Drosophila melanogaster MKP-like (Dual specificity protein phosphatase)

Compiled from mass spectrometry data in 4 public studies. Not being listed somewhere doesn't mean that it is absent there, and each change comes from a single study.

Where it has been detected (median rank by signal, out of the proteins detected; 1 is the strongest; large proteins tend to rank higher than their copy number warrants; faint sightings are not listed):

- whole body; rank 550 of 4300 (2 studies, 320 to 780)
- head; rank 2100 of 5100 (2 studies, 1600 to 2500)

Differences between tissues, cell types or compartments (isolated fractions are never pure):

- jump muscle vs flight muscle — Drosophila melanogaster — 2.9-fold higher (n=2)